# PF3D7_1216900 – DNA-binding chaperone, putative in Plasmodium falciparum

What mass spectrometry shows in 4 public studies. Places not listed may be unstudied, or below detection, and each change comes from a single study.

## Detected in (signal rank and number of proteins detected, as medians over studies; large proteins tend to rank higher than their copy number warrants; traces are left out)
• cultured cells  no. 650 of 3800 (2 studies, 550 to 740)
• asexual blood stage (Plasmodium falciparum with Homo sapiens)  no. 1000 of 5900 (1 study)
• gametocytes  no. 1700 of 4300 (1 study)
• cultured cells (Plasmodium falciparum with Homo sapiens)  no. 1700 of 2500 (1 study)